Metabolites identified across several tissues of false indigo (Amorpha fruticosa)

Amorpha fruticosa, known as false indigo, is a North American legume shrub. Its tissues were profiled by liquid chromatography with tandem mass spectrometry, and compounds were named by matching fragment spectra against reference libraries. The shrub is known for rotenoids, insecticidal compounds built on an isoflavonoid skeleton, and for prenylated benzoic acids called amorfrutins. Results from the different tissues are combined here.

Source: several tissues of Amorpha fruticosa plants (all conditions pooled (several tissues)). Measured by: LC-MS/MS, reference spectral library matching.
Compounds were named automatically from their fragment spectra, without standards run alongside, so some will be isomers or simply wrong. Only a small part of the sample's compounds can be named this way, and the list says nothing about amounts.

• 11-Hydroxytephrosin
• 2-Hydroxy-4-methoxy-3-(3-methylbut-2-enyl)-6-(2-phenylethyl)benzoic acid
• 3-O-Feruloylquinic acid
• 4-Oxododecanedioic acid
• 5'-Methylthioadenosine
• 7-Hydroxyflavanone
• Adenine
• Aspartic acid
• Azelaic acid
• Citric acid
• Dehydroascorbic acid
• Dipteryxin
• Feruloyl malate
• Hypaphorine
• Inermin
• Isoscoparin
• Jasmonic acid
• Loliolide
• Methyl ferulate
• Mundoserone
• N-Acetylphenylalanine
• N-Acetyltryptophan
• Odoratin
• Pantothenic acid
• Phenylalanine
• Pinocembrin
• Pinoresinol
• Piscidic acid
• Proline
• Pseudobaptigenin
• Riboflavin
• Sakuranetin
• Syringaldehyde
• Syringic acid
• Tryptophan
• Undecanedioic acid
• Vicenin 2

Rotenoids matched include 11-hydroxytephrosin and mundoserone, alongside the legume isoflavones pseudobaptigenin and odoratin and the pterocarpan inermin. The prenylated phenethylbenzoic acid in the list corresponds to amorfrutin A, a compound first described from this species. Library matches are tentative, and isomers with identical mass and similar fragments may be confused.